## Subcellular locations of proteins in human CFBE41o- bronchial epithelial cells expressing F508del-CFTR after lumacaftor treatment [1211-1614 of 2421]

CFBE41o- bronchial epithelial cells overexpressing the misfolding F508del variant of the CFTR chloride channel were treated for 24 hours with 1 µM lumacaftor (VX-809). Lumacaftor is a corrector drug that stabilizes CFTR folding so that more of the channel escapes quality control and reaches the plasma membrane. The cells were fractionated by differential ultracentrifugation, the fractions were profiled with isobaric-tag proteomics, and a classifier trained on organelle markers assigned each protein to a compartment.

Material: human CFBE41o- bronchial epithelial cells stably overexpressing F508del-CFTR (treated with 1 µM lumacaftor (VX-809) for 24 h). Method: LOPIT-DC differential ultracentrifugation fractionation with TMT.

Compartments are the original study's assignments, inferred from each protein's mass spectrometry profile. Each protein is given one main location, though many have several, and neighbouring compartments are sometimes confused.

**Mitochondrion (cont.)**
gene name,accession,protein
UQCRC2,P22695,"Cytochrome b-c1 complex subunit 2, mitochondrial"
UQCRFS1,P47985,"Cytochrome b-c1 complex subunit Rieske, mitochondrial"
YME1L1,Q96TA2,ATP-dependent zinc metalloprotease YME1L1

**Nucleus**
gene name,protein id,protein name,note
A0A087WV05,A0A087WV05,c-Myc-binding protein,
A0A1W2PRB8,A0A1W2PRB8,Cofactor required for Sp1 transcriptional activation subunit 6,
AAK1,Q2M2I8,AP2-associated protein kinase 1,UniProt gives cell membrane and membrane
AATF,Q9NY61,Protein AATF,
ABCE1,P61221,ATP-binding cassette sub-family E member 1,UniProt gives cytoplasm and mitochondrion
ABI1,Q8IZP0,Abl interactor 1,
ABL1,P00519,Tyrosine-protein kinase ABL1,
ACAP2,Q15057,"Arf-GAP with coiled-coil, ANK repeat and PH domain-containing protein 2",UniProt gives cell membrane and endosome membrane
ACIN1,E7EQT4,Apoptotic chromatin condensation inducer in the nucleus,
ACLY,P53396,ATP-citrate synthase,UniProt gives cytoplasm and cytosol
ACTR2,P61160,Actin-related protein 2,
ACTR3,P61158,Actin-related protein 3,
ADAR,P55265,Double-stranded RNA-specific adenosine deaminase,
ADD1,E7ENY0,Alpha-adducin,
ADD2,P35612,Beta-adducin,UniProt gives cytoplasm and cytoskeleton
ADD3,Q9UEY8,Gamma-adducin,UniProt gives cytoplasm and cytoskeleton
AFAP1L2,Q8N4X5,Actin filament-associated protein 1-like 2,UniProt gives cytoplasm
AFG2B,Q9BVQ7,ATPase family gene 2 protein homolog B,
AGAP1,E7EUN2,"Arf-GAP with GTPase, ANK repeat and PH domain-containing protein 1",
AKAP13,Q12802,A-kinase anchor protein 13,
AKAP17A,Q02040,A-kinase anchor protein 17A,
AKAP8,O43823,A-kinase anchor protein 8,
AKAP9,Q99996,A-kinase anchor protein 9,UniProt gives Golgi and cytoplasm
ALKBH2,Q6NS38,DNA oxidative demethylase ALKBH2,
ALKBH5,Q6P6C2,RNA demethylase ALKBH5,
ALYREF,E9PB61,Aly/REF export factor,
AMOTL2,Q9Y2J4,Angiomotin-like protein 2,UniProt gives recycling endosome and cytoplasm
ANAPC5,Q9UJX4,Anaphase-promoting complex subunit 5,
ANAPC7,Q9UJX3,Anaphase-promoting complex subunit 7,
ANKZF1,Q9H8Y5,tRNA endonuclease ANKZF1,UniProt gives cytoplasm
APEX1,P27695,DNA repair nuclease/redox regulator APEX1,
API5,Q9BZZ5,Apoptosis inhibitor 5,
APOBEC3B,Q9UH17,DNA dC->dU-editing enzyme APOBEC-3B,
APOBEC3C,Q9NRW3,DNA dC->dU-editing enzyme APOBEC-3C,
APTX,Q7Z2E3,Aprataxin,
AQR,O60306,RNA helicase aquarius,
ARFGEF1,Q9Y6D6,Brefeldin A-inhibited guanine nucleotide-exchange protein 1,
ARHGAP17,Q68EM7,Rho GTPase-activating protein 17,UniProt gives membrane and cytoplasm
ARHGAP21,Q5T5U3,Rho GTPase-activating protein 21,UniProt gives Golgi and cell junction
ARHGAP35,Q9NRY4,Rho GTPase-activating protein 35,
ARHGAP5,Q13017,Rho GTPase-activating protein 5,UniProt gives cytoplasm and cell membrane
ARHGEF17,Q96PE2,Rho guanine nucleotide exchange factor 17,
ARHGEF18,A0A087WZG4,Rho guanine nucleotide exchange factor 18,
ARHGEF2,V9GYM8,Rho guanine nucleotide exchange factor 2,
ARHGEF28,Q8N1W1,Rho guanine nucleotide exchange factor 28,UniProt gives cytoplasm and cell membrane
ARHGEF5,Q12774,Rho guanine nucleotide exchange factor 5,
ARHGEF7,Q14155,Rho guanine nucleotide exchange factor 7,UniProt gives cell junction and focal adhesion
ARPC1A,Q92747,Actin-related protein 2/3 complex subunit 1A,
ARPC1B,O15143,Actin-related protein 2/3 complex subunit 1B,
ARPC2,O15144,Actin-related protein 2/3 complex subunit 2,
ARPC3,O15145,Actin-related protein 2/3 complex subunit 3,
ARPC4,P59998,Actin-related protein 2/3 complex subunit 4,
ARPC5,O15511,Actin-related protein 2/3 complex subunit 5,
ARPC5L,Q9BPX5,Actin-related protein 2/3 complex subunit 5-like protein,UniProt gives cytoplasm and cytoskeleton
ASAP1,Q9ULH1,"Arf-GAP with SH3 domain, ANK repeat and PH domain-containing protein 1",UniProt gives cytoplasm and membrane
ASAP2,O43150,"Arf-GAP with SH3 domain, ANK repeat and PH domain-containing protein 2",UniProt gives cytoplasm and Golgi
ASCC1,Q8N9N2,Activating signal cointegrator 1 complex subunit 1,
ASCC2,Q9H1I8,Activating signal cointegrator 1 complex subunit 2,
ASCC3,Q8N3C0,Activating signal cointegrator 1 complex subunit 3,
ATF7IP,Q6VMQ6,Activating transcription factor 7-interacting protein 1,
AURKA,O14965,Aurora kinase A,UniProt gives cytoplasm and cytoskeleton
AURKB,Q96GD4,Aurora kinase B,
AVEN,Q9NQS1,Cell death regulator Aven,UniProt gives endomembrane system
BCAS2,O75934,Pre-mRNA-splicing factor SPF27,
BECN1,Q14457,Beclin-1,
BMP2K,Q9NSY1,BMP-2-inducible protein kinase,
BMS1,Q14692,Ribosome biogenesis protein BMS1 homolog,
BOP1,Q14137,Ribosome biogenesis protein BOP1,
BRIX1,Q8TDN6,Ribosome biogenesis protein BRX1 homolog,
BRK1,Q8WUW1,Protein BRICK1,UniProt gives cytoplasm and cytoskeleton
BUD13,Q9BRD0,BUD13 homolog,
BUD23,O43709,18S rRNA (guanine-N(7))-methyltransferase,
BUD31,P41223,Protein BUD31 homolog,
C17orf75,Q9HAS0,Protein Njmu-R1,UniProt gives Golgi and cytoplasmic vesicle
C6orf132,Q5T0Z8,Uncharacterized protein C6orf132,
C8orf33,Q9H7E9,UPF0488 protein C8orf33,
C9orf78,Q9NZ63,Splicing factor C9orf78,
CAAP1,Q9H8G2,Caspase activity and apoptosis inhibitor 1,
CACTIN,Q8WUQ7,Splicing factor Cactin,
CAMSAP1,Q5T5Y3,Calmodulin-regulated spectrin-associated protein 1,UniProt gives cytoplasm and cytoskeleton
CAMSAP2,Q08AD1,Calmodulin-regulated spectrin-associated protein 2,UniProt gives cytoplasm and cytoskeleton
CARMIL1,Q5VZK9,F-actin-uncapping protein LRRC16A,UniProt gives cytoplasm and cytoskeleton
CBL,P22681,E3 ubiquitin-protein ligase CBL,UniProt gives cytoplasm and cell membrane
CBX6,O95503,Chromobox protein homolog 6,
CC2D1A,Q6P1N0,Coiled-coil and C2 domain-containing protein 1A,
CCAR1,Q8IX12,Cell division cycle and apoptosis regulator protein 1,UniProt gives cytoplasm and perinuclear region
CCDC12,Q8WUD4,Coiled-coil domain-containing protein 12,
CCDC59,Q9P031,Thyroid transcription factor 1-associated protein 26,
CCDC85C,A6NKD9,Coiled-coil domain-containing protein 85C,UniProt gives cell junction and tight junction
CCDC86,Q9H6F5,Coiled-coil domain-containing protein 86,
CCDC9,Q9Y3X0,Coiled-coil domain-containing protein 9,
CCNA2,P20248,Cyclin-A2,
CCNB1,P14635,G2/mitotic-specific cyclin-B1,
CCNK,O75909,Cyclin-K,
CCNT1,O60563,Cyclin-T1,
CCP110,O43303,Centriolar coiled-coil protein of 110 kDa,UniProt gives cytoplasm and cytoskeleton
CCT2,P78371,T-complex protein 1 subunit beta,UniProt gives cytoplasm
CCT4,P50991,T-complex protein 1 subunit delta,UniProt gives cytoplasm and melanosome
CD2BP2,O95400,CD2 antigen cytoplasmic tail-binding protein 2,
CDC20,Q12834,Cell division cycle protein 20 homolog,
CDC40,O60508,Pre-mRNA-processing factor 17,
CDC42BPA,Q5VT25,Serine/threonine-protein kinase MRCK alpha,UniProt gives cytoplasm and cell projection
CDC42BPB,Q9Y5S2,Serine/threonine-protein kinase MRCK beta,UniProt gives cytoplasm and cell membrane
CDC42BPG,Q6DT37,Serine/threonine-protein kinase MRCK gamma,UniProt gives cytoplasm
CDC5L,Q99459,Cell division cycle 5-like protein,
CDK1,P06493,Cyclin-dependent kinase 1,
CDK12,Q9NYV4,Cyclin-dependent kinase 12,
CDK13,Q14004,Cyclin-dependent kinase 13,
CDK2,P24941,Cyclin-dependent kinase 2,
CDK5RAP2,Q96SN8,CDK5 regulatory subunit-associated protein 2,UniProt gives cytoplasm and cytoskeleton
CDK7,P50613,Cyclin-dependent kinase 7,
CDKN2AIP,Q9NXV6,CDKN2A-interacting protein,
CDKN2AIPNL,Q96HQ2,CDKN2AIP N-terminal-like protein,
CDV3,Q9UKY7,Protein CDV3 homolog,UniProt gives cytoplasm
CEBPZ,Q03701,CCAAT/enhancer-binding protein zeta,
CEP170,Q5SW79,Centrosomal protein of 170 kDa,UniProt gives cytoplasm and cytoskeleton
CEP170B,Q9Y4F5,Centrosomal protein of 170 kDa protein B,UniProt gives cytoplasm and cytoskeleton
CEP192,Q8TEP8,Centrosomal protein of 192 kDa,UniProt gives cytoplasm and cytoskeleton
CEP350,Q5VT06,Centrosome-associated protein 350,
CEP43,O95684,Centrosomal protein 43,UniProt gives cytoplasm and cytoskeleton
CEP44,Q9C0F1,Centrosomal protein of 44 kDa,UniProt gives cytoplasm and cytoskeleton
CEP85,Q6P2H3,Centrosomal protein of 85 kDa,
CETN3,O15182,Centrin-3,
CFAP20,Q9Y6A4,Cilia- and flagella-associated protein 20,
CFAP97,Q9P2B7,Cilia- and flagella-associated protein 97,
CHERP,Q8IWX8,Calcium homeostasis endoplasmic reticulum protein,UniProt gives cytoplasm and perinuclear region
CHTF18,Q8WVB6,Chromosome transmission fidelity protein 18 homolog,
CIT,O14578,Citron Rho-interacting kinase,UniProt gives cytoplasm
CKS1B,P61024,Cyclin-dependent kinases regulatory subunit 1,
CLASP1,Q7Z460,CLIP-associating protein 1,
CLASP2,E7EW49,CLIP-associating protein 1,
CLIP2,Q9UDT6,CAP-Gly domain-containing linker protein 2,UniProt gives cytoplasm and cytoskeleton
CMSS1,C9J384,Cms1 ribosomal small subunit homolog,
CMTR1,Q8N1G2,Cap-specific mRNA (nucleoside-2'-O-)-methyltransferase 1,
COIL,P38432,Coilin,
CPSF1,Q10570,Cleavage and polyadenylation specificity factor subunit 1,
CPSF2,Q9P2I0,Cleavage and polyadenylation specificity factor subunit 2,
CPSF6,F8WJN3,Cleavage and polyadenylation specificity factor subunit 6,
CPSF7,Q8N684,Cleavage and polyadenylation specificity factor subunit 7,
CREBBP,Q92793,CREB-binding protein,
CRNKL1,Q9BZJ0,Crooked neck-like protein 1,
CRYBG1,Q9Y4K1,Beta/gamma crystallin domain-containing protein 1,
CSNK1A1,P48729,Casein kinase I isoform alpha,
CSNK1D,P48730,Casein kinase I isoform delta,
CSTF1,Q05048,Cleavage stimulation factor subunit 1,
CSTF2,P33240,Cleavage stimulation factor subunit 2,
CSTF3,Q12996,Cleavage stimulation factor subunit 3,
CTIF,O43310,CBP80/20-dependent translation initiation factor,UniProt gives cytoplasm and perinuclear region
CTTNBP2NL,Q9P2B4,CTTNBP2 N-terminal-like protein,UniProt gives cell projection and lamellipodium
CUL1,Q13616,Cullin-1,
CUL3,Q13618,Cullin-3,
CWF19L1,Q69YN2,CWF19-like protein 1,
CWF19L2,Q2TBE0,CWF19-like protein 2,
DAP,P51397,Death-associated protein 1,
DBR1,Q9UK59,Lariat debranching enzyme,
DCAF13,A0A087WT20,DDB1- and CUL4-associated factor 13,
DCAF7,P61962,DDB1- and CUL4-associated factor 7,
DCUN1D5,Q9BTE7,DCN1-like protein 5,
DDX10,Q13206,Probable ATP-dependent RNA helicase DDX10,
DDX11L8,A8MPP1,Putative ATP-dependent DNA helicase DDX11-like protein 8,
DDX18,Q9NVP1,ATP-dependent RNA helicase DDX18,
DDX19A,Q9NUU7,ATP-dependent RNA helicase DDX19A,
DDX21,Q9NR30,Nucleolar RNA helicase 2,
DDX23,Q9BUQ8,Probable ATP-dependent RNA helicase DDX23,
DDX24,Q9GZR7,ATP-dependent RNA helicase DDX24,
DDX27,Q96GQ7,Probable ATP-dependent RNA helicase DDX27,
DDX39A,O00148,ATP-dependent RNA helicase DDX39A,
DDX39B,Q13838,Spliceosome RNA helicase DDX39B,
DDX3X,O00571,ATP-dependent RNA helicase DDX3X,
DDX46,Q7L014,Probable ATP-dependent RNA helicase DDX46,
DDX47,Q9H0S4,Probable ATP-dependent RNA helicase DDX47,
DDX49,Q9Y6V7,Probable ATP-dependent RNA helicase DDX49,
DDX5,J3KTA4,Probable ATP-dependent RNA helicase DDX5,
DDX50,Q9BQ39,ATP-dependent RNA helicase DDX50,
DDX51,Q8N8A6,ATP-dependent RNA helicase DDX51,
DDX54,Q8TDD1,ATP-dependent RNA helicase DDX54,
DDX55,Q8NHQ9,ATP-dependent RNA helicase DDX55,
DDX56,Q9NY93,Probable ATP-dependent RNA helicase DDX56,
DDX59,Q5T1V6,Probable ATP-dependent RNA helicase DDX59,
DENND2B,P78524,DENN domain-containing protein 2B,UniProt gives cytoplasm and cell cortex
DENR,O43583,Density-regulated protein,UniProt gives cytoplasm
DHX16,O60231,Pre-mRNA-splicing factor ATP-dependent RNA helicase DHX16,
DHX34,Q14147,Probable ATP-dependent RNA helicase DHX34,
DHX35,Q5THR1,Probable ATP-dependent RNA helicase DHX35,
DHX37,Q8IY37,Probable ATP-dependent RNA helicase DHX37,
DHX8,Q14562,ATP-dependent RNA helicase DHX8,
DHX9,Q08211,ATP-dependent RNA helicase A,
DIAPH3,Q9NSV4,Protein diaphanous homolog 3,
DIMT1,Q9UNQ2,Dimethyladenosine transferase,
DKC1,O60832,H/ACA ribonucleoprotein complex subunit DKC1,
DLC1,Q96QB1,Rho GTPase-activating protein 7,UniProt gives cytoplasm and cell junction
DLG5,Q8TDM6,Disks large homolog 5,UniProt gives cell junction and cell membrane
DMXL1,F5H269,DmX-like protein 1,
DNAJB4,Q9UDY4,DnaJ homolog subfamily B member 4,UniProt gives cytoplasm and cell membrane
DNAJC8,O75937,DnaJ homolog subfamily C member 8,
DNM1,Q05193,Dynamin-1,UniProt gives cell membrane and membrane
DNMBP,Q6XZF7,Dynamin-binding protein,UniProt gives cytoplasm and Golgi
DNTTIP2,Q5QJE6,Deoxynucleotidyltransferase terminal-interacting protein 2,
DOCK5,Q9H7D0,Dedicator of cytokinesis protein 5,UniProt gives cytoplasm and cell membrane
DPCD,Q9BVM2,Protein DPCD,
DSCC1,Q9BVC3,Sister chromatid cohesion protein DCC1,
DST,Q03001,Dystonin,
DUSP11,O75319,RNA/RNP complex-1-interacting phosphatase,
DVL3,Q92997,Segment polarity protein dishevelled homolog DVL-3,UniProt gives cytoplasm
EBNA1BP2,Q99848,Probable rRNA-processing protein EBP2,
ECPAS,J3KN16,Proteasome adapter and scaffold protein ECM29,
EED,O75530,Polycomb protein EED,
EEF1A1,P68104,Elongation factor 1-alpha 1,
EEFSEC,P57772,Selenocysteine-specific elongation factor,
EFTUD2,Q15029,116 kDa U5 small nuclear ribonucleoprotein component,
EIF1,P41567,Eukaryotic translation initiation factor 1,UniProt gives cytoplasm
EIF2AK4,Q9P2K8,eIF-2-alpha kinase GCN2,UniProt gives cytoplasm
EIF2S1,P05198,Eukaryotic translation initiation factor 2 subunit 1,UniProt gives cytoplasm and stress granule
EIF2S2,P20042,Eukaryotic translation initiation factor 2 subunit 2,UniProt gives cytoplasm and cytosol
EIF2S3,P41091,Eukaryotic translation initiation factor 2 subunit 3,UniProt gives cytoplasm and cytosol
EIF3F,O00303,Eukaryotic translation initiation factor 3 subunit F,UniProt gives cytoplasm
EIF3H,B3KS98,Eukaryotic translation initiation factor 3 subunit H,
EIF3I,Q13347,Eukaryotic translation initiation factor 3 subunit I,UniProt gives cytoplasm
EIF3K,Q9UBQ5,Eukaryotic translation initiation factor 3 subunit K,
EIF3M,Q7L2H7,Eukaryotic translation initiation factor 3 subunit M,UniProt gives cytoplasm
EIF4A3,P38919,Eukaryotic initiation factor 4A-III,
EIF4B,E7EX17,Eukaryotic translation initiation factor 4B,
EIF5,P55010,Eukaryotic translation initiation factor 5,UniProt gives cytoplasm
EIF5B,O60841,Eukaryotic translation initiation factor 5B,UniProt gives cytoplasm
ELMO2,Q5JVZ5,Engulfment and cell motility 2,
ELMO3,F8W9E7,Engulfment and cell motility 3,
EMG1,Q92979,Ribosomal RNA small subunit methyltransferase NEP1,
EML3,Q32P44,Echinoderm microtubule-associated protein-like 3,
EML4,Q9HC35,Echinoderm microtubule-associated protein-like 4,UniProt gives cytoplasm and cytoskeleton
EPG5,Q9HCE0,Ectopic P granules protein 5 homolog,UniProt gives cytoplasm and perinuclear region
ERCC2,P18074,General transcription and DNA repair factor IIH helicase subunit XPD,
ERCC3,P19447,General transcription and DNA repair factor IIH helicase/translocase subunit XPB,
ERCC4,Q92889,DNA repair endonuclease XPF,
ERCC6,Q03468,DNA excision repair protein ERCC-6,
ERI1,Q8IV48,3'-5' exoribonuclease 1,
ESF1,Q9H501,ESF1 homolog,
ESPL1,Q14674,Separin,
EVPL,Q92817,Envoplakin,UniProt gives cell junction and desmosome
EXO1,Q9UQ84,Exonuclease 1,
EXOSC1,Q9Y3B2,Exosome complex component CSL4,
EXOSC10,Q01780,Exosome complex component 10,
EXOSC2,Q13868,Exosome complex component RRP4,
EXOSC3,Q9NQT5,Exosome complex component RRP40,
EXOSC5,Q9NQT4,Exosome complex component RRP46,
EXOSC6,Q5RKV6,Exosome complex component MTR3,
EXOSC8,Q96B26,Exosome complex component RRP43,
EXOSC9,D6RIY6,Exosome complex component RRP45,
FAM111A,Q96PZ2,Serine protease FAM111A,
FAM111B,Q6SJ93,Serine protease FAM111B,
FAM120B,F5GY05,Constitutive coactivator of peroxisome proliferator-activated receptor gamma,
FAM83B,Q5T0W9,Protein FAM83B,UniProt gives cytoplasm and membrane
FAM91A1,Q658Y4,Protein FAM91A1,UniProt gives Golgi and cytoplasmic vesicle
FAM98B,Q52LJ0,Protein FAM98B,
FANCI,Q9NVI1,Fanconi anemia group I protein,
FBL,P22087,rRNA 2'-O-methyltransferase fibrillarin,
FBXL18,Q96ME1,F-box/LRR-repeat protein 18,
FBXO28,Q9NVF7,F-box only protein 28,
FEN1,P39748,Flap endonuclease 1,
FIP1L1,Q6UN15,Pre-mRNA 3'-end-processing factor FIP1,
FLII,Q13045,Protein flightless-1 homolog,
FNBP1,Q96RU3,Formin-binding protein 1,UniProt gives cytoplasm and cytoskeleton
FNBP1L,Q5T0N5,Formin-binding protein 1-like,UniProt gives cytoplasm and cytoskeleton
FNBP4,Q8N3X1,Formin-binding protein 4,
FOCAD,Q5VW36,Focadhesin,UniProt gives cell junction and focal adhesion
FRYL,O94915,Protein furry homolog-like,
FTSJ3,Q8IY81,pre-rRNA 2'-O-ribose RNA methyltransferase FTSJ3,
FUS,P35637,RNA-binding protein FUS,
GAPDH,P04406,Glyceraldehyde-3-phosphate dehydrogenase,
GEMIN4,I3L2C7,Gem nuclear organelle associated protein 4,
GEMIN6,Q8WXD5,Gem-associated protein 6,
GIT1,J3QRU8,GIT ArfGAP 1,
GIT2,Q14161,ARF GTPase-activating protein GIT2,
GNL2,Q13823,Nucleolar GTP-binding protein 2,
GNL3,Q9BVP2,Guanine nucleotide-binding protein-like 3,
GPATCH8,Q9UKJ3,G patch domain-containing protein 8,
GPKOW,Q92917,G-patch domain and KOW motifs-containing protein,
GRB7,Q14451,Growth factor receptor-bound protein 7,UniProt gives cytoplasm and cell junction
GRK2,P25098,Beta-adrenergic receptor kinase 1,UniProt gives cytoplasm and cell membrane
GRWD1,Q9BQ67,Glutamate-rich WD repeat-containing protein 1,
GSK3A,P49840,Glycogen synthase kinase-3 alpha,
GSK3B,P49841,Glycogen synthase kinase-3 beta,
GTF2E1,P29083,General transcription factor IIE subunit 1,
GTF2H1,P32780,General transcription factor IIH subunit 1,
GTF2H2,Q13888,General transcription factor IIH subunit 2,
GTF2H4,Q92759,General transcription factor IIH subunit 4,
GTPBP1,O00178,GTP-binding protein 1,UniProt gives cytoplasm
GTPBP2,Q9BX10,GTP-binding protein 2,
GTPBP4,Q9BZE4,GTP-binding protein 4,
HAUS1,Q96CS2,HAUS augmin-like complex subunit 1,UniProt gives cytoplasm and cytoskeleton
HAUS3,Q68CZ6,HAUS augmin-like complex subunit 3,UniProt gives cytoplasm and cytoskeleton
HAUS5,O94927,HAUS augmin-like complex subunit 5,UniProt gives cytoplasm and cytoskeleton
HAUS6,Q5VY60,HAUS augmin like complex subunit 6,
HAUS7,Q99871,HAUS augmin-like complex subunit 7,UniProt gives cytoplasm and cytoskeleton
HAUS8,Q9BT25,HAUS augmin-like complex subunit 8,UniProt gives cytoplasm and cytoskeleton
HBS1L,Q9Y450,HBS1-like protein,UniProt gives cytoplasm
HCFC1,P51610,Host cell factor 1,
HDAC3,O15379,Histone deacetylase 3,
HEATR1,Q9H583,HEAT repeat-containing protein 1,
HECTD4,Q9Y4D8,Probable E3 ubiquitin-protein ligase HECTD4,UniProt gives membrane
HELLS,Q9NRZ9,Lymphoid-specific helicase,
HEXIM1,O94992,Protein HEXIM1,
HNRNPA0,Q13151,Heterogeneous nuclear ribonucleoprotein A0,
HNRNPA1,P09651,Heterogeneous nuclear ribonucleoprotein A1,
HNRNPA2B1,P22626,Heterogeneous nuclear ribonucleoproteins A2/B1,
HNRNPA3,P51991,Heterogeneous nuclear ribonucleoprotein A3,
HNRNPAB,Q99729,Heterogeneous nuclear ribonucleoprotein A/B,
HNRNPD,Q14103,Heterogeneous nuclear ribonucleoprotein D0,
HNRNPDL,O14979,Heterogeneous nuclear ribonucleoprotein D-like,
HNRNPH1,P31943,Heterogeneous nuclear ribonucleoprotein H,
HNRNPH2,P55795,Heterogeneous nuclear ribonucleoprotein H2,
HNRNPH3,P31942,Heterogeneous nuclear ribonucleoprotein H3,
HNRNPK,P61978,Heterogeneous nuclear ribonucleoprotein K,
HNRNPR,O43390,Heterogeneous nuclear ribonucleoprotein R,
HNRNPU,Q00839,Heterogeneous nuclear ribonucleoprotein U,
HNRNPUL1,Q9BUJ2,Heterogeneous nuclear ribonucleoprotein U-like protein 1,
HNRNPUL2,Q1KMD3,Heterogeneous nuclear ribonucleoprotein U-like protein 2,
HOMER3,Q9NSC5,Homer protein homolog 3,UniProt gives cytoplasm and postsynaptic density
HOOK3,Q86VS8,Protein Hook homolog 3,UniProt gives cytoplasm and cytoskeleton
HPS3,Q969F9,BLOC-2 complex member HPS3,UniProt gives cytoplasm and cytosol
HPS6,Q86YV9,BLOC-2 complex member HPS6,UniProt gives microsome membrane and cytoplasm
HTATSF1,O43719,17S U2 SnRNP complex component HTATSF1,
IFT122,Q9HBG6,Intraflagellar transport protein 122 homolog,UniProt gives cell projection and cilium
IFT172,Q9UG01,Intraflagellar transport protein 172 homolog,UniProt gives cell projection and cilium
IFT56,A0AVF1,Intraflagellar transport protein 56,UniProt gives cell projection and cilium
IFT70A,Q86WT1,Intraflagellar transport protein 70A,UniProt gives cell projection and cilium
IFT74,Q96LB3,Intraflagellar transport protein 74 homolog,UniProt gives cell projection and cilium
IFT81,Q8WYA0,Intraflagellar transport protein 81 homolog,UniProt gives cell projection and cilium
IGHMBP2,P38935,DNA-binding protein SMUBP-2,
IK,Q13123,Protein Red,
ILF2,B4DY09,Interleukin enhancer-binding factor 2,
ILF3,Q12906,Interleukin enhancer-binding factor 3,
ILKAP,Q9H0C8,Integrin-linked kinase-associated serine/threonine phosphatase 2C,UniProt gives cytoplasm
INPP4A,Q96PE3,Inositol polyphosphate-4-phosphatase type I A,
INPPL1,O15357,"Phosphatidylinositol 3,4,5-trisphosphate 5-phosphatase 2",
INTS1,Q8N201,Integrator complex subunit 1,
INTS3,Q68E01,Integrator complex subunit 3,
IRAK1,D3YTB5,Interleukin 1 receptor associated kinase 1,
IRF2BP1,Q8IU81,Interferon regulatory factor 2-binding protein 1,
IRF2BPL,Q9H1B7,Probable E3 ubiquitin-protein ligase IRF2BPL,
IRS2,Q9Y4H2,Insulin receptor substrate 2,UniProt gives cytoplasm and cytosol
ISY1,Q9ULR0,Pre-mRNA-splicing factor ISY1 homolog,
KATNA1,O75449,Katanin p60 ATPase-containing subunit A1,UniProt gives cytoplasm and midbody
KATNB1,Q9BVA0,Katanin p80 WD40 repeat-containing subunit B1,UniProt gives cytoplasm and cytoskeleton
KCTD3,Q9Y597,BTB/POZ domain-containing protein KCTD3,UniProt gives cell membrane
KDM1A,O60341,Lysine-specific histone demethylase 1A,
KHDRBS1,Q07666,"KH domain-containing, RNA-binding, signal transduction-associated protein 1",
KIF14,Q15058,Kinesin-like protein KIF14,
KIF15,Q9NS87,Kinesin-like protein KIF15,UniProt gives cytoplasm and cytoskeleton
KIF1B,O60333,Kinesin-like protein KIF1B,UniProt gives cytoplasm and cytoskeleton
KIF1C,O43896,Kinesin-like protein KIF1C,UniProt gives cytoplasm and cytoskeleton
KIF20A,O95235,Kinesin-like protein KIF20A,UniProt gives Golgi and cytoplasm
KIF2A,O00139,Kinesin-like protein KIF2A,UniProt gives cytoplasm and cytoskeleton
KIF2C,Q99661,Kinesin-like protein KIF2C,
KIF3A,Q9Y496,Kinesin-like protein KIF3A,UniProt gives cytoplasm and cytoskeleton
KIF3B,O15066,Kinesin-like protein KIF3B,UniProt gives cytoplasm and cytoskeleton
KIF7,Q2M1P5,Kinesin-like protein KIF7,UniProt gives cell projection and cilium
KIFC3,F5H3M2,Kinesin-like protein,
KIN,O60870,DNA/RNA-binding protein KIN17,
KLC2,Q9H0B6,Kinesin light chain 2,UniProt gives cytoplasm and cytoskeleton
KLHL7,Q8IXQ5,Kelch-like protein 7,
KNSTRN,Q9Y448,Small kinetochore-associated protein,
KRI1,Q8N9T8,Protein KRI1 homolog,
KRR1,Q13601,KRR1 small subunit processome component homolog,
LANCL1,E9PHS0,Glutathione S-transferase LANCL1,
LAS1L,Q9Y4W2,Ribosomal biogenesis protein LAS1L,
LENG8,Q96PV6,Leukocyte receptor cluster member 8,
LIG4,P49917,DNA ligase 4,
LLPH,Q9BRT6,Protein LLP homolog,
LRRFIP1,Q32MZ4,Leucine-rich repeat flightless-interacting protein 1,
LSM1,O15116,U6 snRNA-associated Sm-like protein LSm1,UniProt gives cytoplasm and p-body
LSM2,Q9Y333,U6 snRNA-associated Sm-like protein LSm2,
LSM3,P62310,U6 snRNA-associated Sm-like protein LSm3,
LSM4,V9GZ56,U6 snRNA-associated Sm-like protein LSm4,
LSM6,P62312,U6 snRNA-associated Sm-like protein LSm6,
LSM8,O95777,U6 snRNA-associated Sm-like protein LSm8,
LTN1,O94822,E3 ubiquitin-protein ligase listerin,UniProt gives cytoplasm and cytosol
LUC7L,Q9NQ29,Putative RNA-binding protein Luc7-like 1,
LUC7L2,Q9Y383,Putative RNA-binding protein Luc7-like 2,
LUC7L3,O95232,Luc7-like protein 3,
LYAR,Q9NX58,Cell growth-regulating nucleolar protein,
LZTS2,Q9BRK4,Leucine zipper putative tumor suppressor 2,UniProt gives cytoplasm and cytoskeleton
MACF1,H3BPE1,Microtubule actin crosslinking factor 1,
MAK16,Q9BXY0,Protein MAK16 homolog,
MAP2,P11137,Microtubule-associated protein 2,UniProt gives cytoplasm and cytoskeleton
MAP3K7,O43318,Mitogen-activated protein kinase kinase kinase 7,UniProt gives cytoplasm and cell membrane
MAP4K5,Q9Y4K4,Mitogen-activated protein kinase kinase kinase kinase 5,UniProt gives cytoplasm
MAP7,Q14244,Ensconsin,UniProt gives cytoplasm and perinuclear region
MAP7D1,Q3KQU3,MAP7 domain-containing protein 1,UniProt gives cytoplasm and cytoskeleton
MAP9,Q49MG5,Microtubule-associated protein 9,UniProt gives cytoplasm and cytoskeleton
MAPK1,P28482,Mitogen-activated protein kinase 1,
MAPK13,O15264,Mitogen-activated protein kinase 13,
MARK2,Q7KZI7,Serine/threonine-protein kinase MARK2,UniProt gives cell membrane and cytoplasm
MARK3,J3KNR0,non-specific serine/threonine protein kinase,
MCTS1,Q9ULC4,Malignant T-cell-amplified sequence 1,UniProt gives cytoplasm
MDN1,Q9NU22,Midasin,
MED10,Q9BTT4,Mediator of RNA polymerase II transcription subunit 10,
MED23,Q9ULK4,Mediator of RNA polymerase II transcription subunit 23,
MED27,Q6P2C8,Mediator of RNA polymerase II transcription subunit 27,
MED29,B4DUA7,Mediator of RNA polymerase II transcription subunit 29,
MED4,Q9NPJ6,Mediator of RNA polymerase II transcription subunit 4,
MED8,Q96G25,Mediator of RNA polymerase II transcription subunit 8,